== Mycobacterium tuberculosis adk – Adenylate kinase ==

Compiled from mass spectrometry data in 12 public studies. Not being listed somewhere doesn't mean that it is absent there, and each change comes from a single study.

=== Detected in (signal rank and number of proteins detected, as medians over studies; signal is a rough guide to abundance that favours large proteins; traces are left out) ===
• cultured cells — #220 of 2000 (11 studies, middle half 100 to 340)

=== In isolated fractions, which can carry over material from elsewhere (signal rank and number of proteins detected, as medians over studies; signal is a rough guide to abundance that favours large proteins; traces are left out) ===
• cultured cells, culture medium — #120 of 760 (2 studies, 100 to 150)

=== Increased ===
• culture filtrate of Mycobacterium tuberculosis clinical isolate S169 cultures; acid stress pH 4.5 vs pH 6.5: 2.6× (n=3)